== AIM29 Altered inheritance rate of mitochondria protein 29 in Saccharomyces cerevisiae ==

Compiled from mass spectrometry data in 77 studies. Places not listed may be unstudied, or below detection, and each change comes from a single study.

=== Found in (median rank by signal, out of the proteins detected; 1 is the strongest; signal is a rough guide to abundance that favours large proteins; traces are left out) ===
cultured cells [rank 1000 of 3200 (71 studies, middle half 710 to 1400)]
colonies [rank 1300 of 2500 (1 study)]
meiotic cells [rank 1500 of 2600 (1 study)]

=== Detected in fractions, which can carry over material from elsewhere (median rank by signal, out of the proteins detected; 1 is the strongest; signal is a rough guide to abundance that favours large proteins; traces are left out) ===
cultured cells, nucleus [rank 790 of 3300 (1 study)]

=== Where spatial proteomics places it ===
cytosol [yeast cells]

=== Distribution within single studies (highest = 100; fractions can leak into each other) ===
fractions of cultured cells: 30 kDa filter retentate 100, 50 kDa filter retentate 47, 100 kDa filter retentate 24
fractions of cultured cells: cytosol 100, 3,000 g pellet 32, 1,000 g pellet 24, 12,000 g pellet 23, down to 78,000 g pellet 12

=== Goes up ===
Saccharomyces cerevisiae P1 strain colonies grown 4 days on GMA medium; psr1 psr2 double deletion vs wild type: 1.7x (n=3)
Saccharomyces cerevisiae cells; 42 °C for 60 min vs 25 °C, Hsf1-depleted Msn2/4-deleted cells: 1.6x (n=3)
clarified lysate of Saccharomyces cerevisiae BY4742 cells from log-phase culture; desiccated and rehydrated soluble fraction vs total lysate: 1.6x (n=3)

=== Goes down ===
Saccharomyces cerevisiae cells; ethanol vs glucose as carbon source, wild type: 1.6x (n=4)

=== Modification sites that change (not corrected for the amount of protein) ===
S78 phosphorylation (P36154): Saccharomyces cerevisiae wild-type cells grown in synthetic dextrose complete medium; nitrogen starvation vs exponential growth, wild type: 2.1x higher (n=6)